**LOC107888546 Probable mitochondrial-processing peptidase subunit beta, mitochondrial, Gossypium hirsutum [A0A1U8HXT3]**

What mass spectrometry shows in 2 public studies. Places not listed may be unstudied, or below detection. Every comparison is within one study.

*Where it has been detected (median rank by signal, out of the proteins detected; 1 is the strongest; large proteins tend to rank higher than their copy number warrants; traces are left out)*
* pollen — #270 of 810 (1 study)
* anther — #530 of 3100 (1 study)
* pollen, tetrad stage — #900 of 4400 (1 study)
* mature pollen — #1000 of 4400 (1 study)
* pollen, uninucleate microspore stage — #1200 of 4400 (1 study)
* pollen, binucleate microspore stage — #1500 of 4500 (1 study)
* leaf — #1300 of 3000 (1 study)